CDC23 Cell division cycle 23, Chlorocebus sabaeus

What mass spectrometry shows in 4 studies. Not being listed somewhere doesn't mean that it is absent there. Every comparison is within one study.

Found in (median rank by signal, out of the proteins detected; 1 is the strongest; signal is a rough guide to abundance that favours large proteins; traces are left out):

- Vero E6 cells (Chlorocebus sabaeus with Severe acute respiratory syndrome coronavirus 2) — rank 2200 of 4400 (3 studies, 1800 to 3600)
- Vero E6 cells — rank 2500 of 5100 (2 studies, 1600 to 3500)
- COS-7 cells — rank 3500 of 7900 (1 study)